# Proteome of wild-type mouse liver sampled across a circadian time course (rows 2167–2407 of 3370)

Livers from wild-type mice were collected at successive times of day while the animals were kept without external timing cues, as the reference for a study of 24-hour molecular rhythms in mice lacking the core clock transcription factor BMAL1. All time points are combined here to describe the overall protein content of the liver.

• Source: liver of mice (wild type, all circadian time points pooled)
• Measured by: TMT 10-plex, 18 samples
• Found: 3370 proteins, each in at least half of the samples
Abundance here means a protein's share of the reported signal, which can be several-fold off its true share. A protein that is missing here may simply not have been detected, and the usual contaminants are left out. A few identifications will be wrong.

Mrps2 [Q924T2]: 25 ppm; Slc6a13 [P31649]: 25 ppm; Palld [Q9ET54]: 25 ppm; Isoc1 [Q91V64]: 25 ppm; Atp6v1f [Q9D1K2]: 25 ppm; Hpcal1 [P62748]: 25 ppm; Marcksl1 [P28667]: 25 ppm; Add1 [Q9QYC0]: 25 ppm; Zbtb20 [Q8K0L9]: 24 ppm; Mrpl22 [Q8BU88]: 24 ppm; Mrpl20 [Q9CQL4]: 24 ppm; Otub1 [Q7TQI3]: 24 ppm; Sptlc1 [O35704]: 24 ppm; Gpx3 [P46412]: 24 ppm; Glb1 [P23780]: 24 ppm; Mat2a [Q3THS6]: 24 ppm; Arhgef12 [Q8R4H2]: 24 ppm; Metap1 [Q8BP48]: 24 ppm; Chd4/Chd5 [Q6PDQ2]: 24 ppm; Aifm2 [Q8BUE4]: 24 ppm; Cope [O89079]: 24 ppm; Yipf4 [Q8C407]: 24 ppm; Mrpl17 [Q9D8P4]: 24 ppm; Hook3 [Q8BUK6]: 24 ppm; Siglec1 [Q62230]: 24 ppm; Gsto1 [O09131]: 24 ppm; Dnajc25 [A2ALW5]: 24 ppm; Cbx5 [Q61686]: 24 ppm; Sec23b [Q9D662]: 24 ppm; Sars2 [Q9JJL8]: 24 ppm.
Chmp3 [Q9CQ10]: 24 ppm; Yars2 [Q8BYL4]: 24 ppm; Prcp [Q7TMR0]: 24 ppm; Map2k1 [P31938]: 24 ppm; Ythdf3/Ythdf2 [Q8BYK6]: 24 ppm; Fhit [O89106]: 24 ppm; Arhgap1 [Q5FWK3]: 24 ppm; Eps8l2 [Q99K30]: 24 ppm; Araf [P04627]: 24 ppm; Sphk2 [Q9JIA7]: 24 ppm; Son [Q9QX47]: 24 ppm; Vps4b [P46467]: 24 ppm; Fyco1 [Q8VDC1]: 24 ppm; Psmb8 [P28063]: 24 ppm; Tsg101 [Q61187]: 23 ppm; C2cd2l [Q80X80]: 23 ppm; Umps [P13439]: 23 ppm; Btf3l4 [Q9CQH7]: 23 ppm; Sec23ip [Q6NZC7]: 23 ppm; Ctsa [P16675]: 23 ppm; Aqp9 [Q9JJJ3]: 23 ppm; Tcerg1 [Q8CGF7]: 23 ppm; Ilf2 [Q9CXY6]: 23 ppm; Sigirr [Q9JLZ8]: 23 ppm; Cd47 [Q61735]: 23 ppm; Tnks1bp1 [P58871]: 23 ppm; Etf1 [Q8BWY3]: 23 ppm; C9 [P06683]: 23 ppm; Yme1l1 [O88967]: 23 ppm; Nmt1 [O70310]: 23 ppm.
Cad [B2RQC6]: 23 ppm; Eif3k [Q9DBZ5]: 23 ppm; Slc39a14 [Q75N73]: 23 ppm; Abhd15 [Q5F2F2]: 23 ppm; Nif3l1 [Q9EQ80]: 23 ppm; Gng12 [Q9DAS9]: 23 ppm; Hgsnat [Q3UDW8]: 23 ppm; Ddrgk1 [Q80WW9]: 23 ppm; Idi1 [P58044]: 23 ppm; C4bpa [P08607]: 23 ppm; Ctss [O70370]: 22 ppm; Dtx3l [Q3UIR3]: 22 ppm; Derl2 [Q8BNI4]: 22 ppm; Igfbp4 [P47879]: 22 ppm; Nbas [E9Q411]: 22 ppm; Vamp3/Vamp2 [P63024]: 22 ppm; Dnajb2 [Q9QYI5]: 22 ppm; Ppp6c [Q9CQR6]: 22 ppm; Klc4 [Q9DBS5]: 22 ppm; Etnppl [Q8BWU8]: 22 ppm; Slc25a16 [Q8C0K5]: 22 ppm; Galm [Q8K157]: 22 ppm; Ido2 [Q8R0V5]: 22 ppm; Emilin1 [Q99K41]: 22 ppm; Tpd52 [Q62393]: 22 ppm; Nfix [P70257]: 22 ppm; Rbpms [Q9WVB0]: 22 ppm; Hdhd2 [Q3UGR5]: 22 ppm; C1s2 [Q8CFG8]: 22 ppm; Nop2 [Q922K7]: 22 ppm.
Afg2a [Q3UMC0]: 22 ppm; H2-Ab1 [P14483]: 22 ppm; Kyat1 [Q8BTY1]: 22 ppm; Ipo7 [Q9EPL8]: 22 ppm; Arpc5l [Q9D898]: 22 ppm; Nudc [O35685]: 22 ppm; Alg5 [Q9DB25]: 22 ppm; Magohb/Magoh [Q9CQL1]: 22 ppm; Copz1 [P61924]: 22 ppm; Acad12 [D3Z7X0]: 22 ppm; Abcf2 [Q99LE6]: 22 ppm; Gar1 [Q9CY66]: 22 ppm; Vamp7 [P70280]: 22 ppm; Bcl2l13 [P59017]: 22 ppm; Jagn1 [Q5XKN4]: 22 ppm; Nmnat3 [Q99JR6]: 22 ppm; Fubp1 [Q91WJ8]: 21 ppm; Pcmt1 [P23506]: 21 ppm; Sdhaf2 [Q8C6I2]: 21 ppm; Atp2b1 [G5E829]: 21 ppm; Kdsr [Q6GV12]: 21 ppm; Hnrnpul1 [Q8VDM6]: 21 ppm; Timm10b [Q9WV96]: 21 ppm; Fam98b [Q80VD1]: 21 ppm; Fabp2 [P55050]: 21 ppm; Mpv17 [P19258]: 21 ppm; Ube2g2 [P60605]: 21 ppm; Cds2 [Q99L43]: 21 ppm; Ddi2 [A2ADY9]: 21 ppm; Syvn1 [Q9DBY1]: 21 ppm.
Pigs [Q6PD26]: 21 ppm; Larp1 [Q6ZQ58]: 21 ppm; Fggy [A2AJL3]: 21 ppm; Prxl2b [Q9DB60]: 21 ppm; Lta4h [P24527]: 21 ppm; Nup107 [Q8BH74]: 21 ppm; Mul1 [Q8VCM5]: 21 ppm; Cd151 [O35566]: 21 ppm; Dpm3 [Q9D1Q4]: 21 ppm; Tstd3 [Q9D0B5]: 21 ppm; Ddx23 [D3Z0M9]: 21 ppm; Lifr [P42703]: 21 ppm; Tnxb [O35452]: 20 ppm; Stx6 [Q9JKK1]: 20 ppm; Dpy19l1 [A6X919]: 20 ppm; Ifi35 [Q9D8C4]: 20 ppm; Pdk2 [Q9JK42]: 20 ppm; Stab1 [Q8R4Y4]: 20 ppm; Stx18 [Q8VDS8]: 20 ppm; Mrpl16 [Q99N93]: 20 ppm; Mrps24 [Q9CQV5]: 20 ppm; Cul4a/Cul4b [Q3TCH7]: 20 ppm; Cnp [P16330]: 20 ppm; C1rl [Q3UZ09]: 20 ppm; Raet1d/Raet1b/Raet1a [Q9JI58]: 20 ppm; Mtif3 [Q9CZD5]: 20 ppm; Wars1 [P32921]: 20 ppm; Tm7sf2 [Q71KT5]: 20 ppm; Chchd6 [Q91VN4]: 20 ppm; Srsf10 [Q9R0U0]: 20 ppm.
Trabd [Q99JY4]: 20 ppm; Nubp2 [Q9R061]: 20 ppm; Inhbc [P55104]: 20 ppm; Pi4ka [E9Q3L2]: 20 ppm; Ptgr2 [Q8VDQ1]: 20 ppm; Diablo [Q9JIQ3]: 20 ppm; Nsun2 [Q1HFZ0]: 20 ppm; Ktn1 [Q61595]: 20 ppm; Gclc [P97494]: 20 ppm; Klkb1 [P26262]: 20 ppm; Lamtor1 [Q9CQ22]: 20 ppm; Ubtf [P25976]: 20 ppm; Bri3bp [Q8BXV2]: 19 ppm; Bub3 [Q9WVA3]: 19 ppm; Camk2d [Q6PHZ2]: 19 ppm; Actr1b [Q8R5C5]: 19 ppm; Fcn1 [O70165]: 19 ppm; Srp19 [Q9D104]: 19 ppm; G6pdx [Q00612]: 19 ppm; Ccs [Q9WU84]: 19 ppm; Plscr1 [Q9JJ00]: 19 ppm; Hfe [P70387]: 19 ppm; Tagln [P37804]: 19 ppm; Crk [Q64010]: 19 ppm; Evi5 [P97366]: 19 ppm; Sidt2 [Q8CIF6]: 19 ppm; Abhd3 [Q91ZH7]: 19 ppm; Ppfibp1 [Q8C8U0]: 19 ppm; Eif4g2 [Q62448]: 19 ppm; Efemp1 [Q8BPB5]: 19 ppm.
Mrps11 [Q9DCA2]: 19 ppm; F10 [O88947]: 19 ppm; Tjp3 [Q9QXY1]: 19 ppm; Slc27a4 [Q91VE0]: 19 ppm; Ttc39c [Q8VE09]: 19 ppm; Coa3 [Q9D2R6]: 19 ppm; Dab2 [P98078]: 19 ppm; Itgb5 [O70309]: 19 ppm; Rarres2 [A0A0N4SVV4]: 19 ppm; Cpsf6 [Q6NVF9]: 19 ppm; Prkaa2 [Q8BRK8]: 19 ppm; Acsl3 [Q9CZW4]: 19 ppm; Ubap2l [Q80X50]: 19 ppm; Sun2 [Q8BJS4]: 19 ppm; Parp1 [P11103]: 19 ppm; Nmi [O35309]: 19 ppm; Npepps [Q11011]: 19 ppm; Actl6a/Actl6b [Q9Z2N8]: 19 ppm; Scrib [Q80U72]: 19 ppm; Dnlz [Q9D113]: 19 ppm; Uchl5 [Q9WUP7]: 19 ppm; Ttc38 [A3KMP2]: 19 ppm; Cfl2 [P45591]: 18 ppm; Selenop [P70274]: 18 ppm; Nme1 [P15532]: 18 ppm; Pcyt1a/Pcyt1b [P49586]: 18 ppm; Mri1 [Q9CQT1]: 18 ppm; Scfd1 [Q8BRF7]: 18 ppm; Dera [Q91YP3]: 18 ppm; Ggt5 [Q9Z2A9]: 18 ppm.
Alyref/Alyref2 [O08583]: 18 ppm; Galnt2 [Q6PB93]: 18 ppm; Gpld1 [O70362]: 18 ppm; Ptdss1 [Q99LH2]: 18 ppm; Efhd2 [Q9D8Y0]: 18 ppm; Rars2 [Q3U186]: 18 ppm; Tap1 [P21958]: 18 ppm; Tns2 [Q8CGB6]: 18 ppm; Uncharacterized protein C1orf50 homolog (Q5EBG8): 18 ppm; Tapt1 [Q4VBD2]: 18 ppm; Pmm2 [Q9Z2M7]: 18 ppm; Snx9 [Q91VH2]: 18 ppm; Lrg1 [Q91XL1]: 18 ppm; Dennd4c [A6H8H2]: 18 ppm; Sh3bgrl [Q9JJU8]: 18 ppm; Sc5d [O88822]: 18 ppm; Pla2g6 [P97819]: 18 ppm; Angptl3 [Q9R182]: 18 ppm; Top1 [Q04750]: 18 ppm; Puf60 [Q3UEB3]: 18 ppm; Cpn2 [Q9DBB9]: 18 ppm; Samhd1 [Q60710]: 18 ppm; Sf3a2 [Q7TN25]: 18 ppm; Pcdh1 [F7BJK1]: 18 ppm; Rtn1 [Q8K0T0]: 18 ppm; Eef1e1 [Q9D1M4]: 18 ppm; Emc4 [Q9CZX9]: 18 ppm; Mfn2 [Q80U63]: 18 ppm; Snrpe [P62305]: 18 ppm; Gak [Q99KY4]: 18 ppm.
Pecam1 [Q08481]: 18 ppm.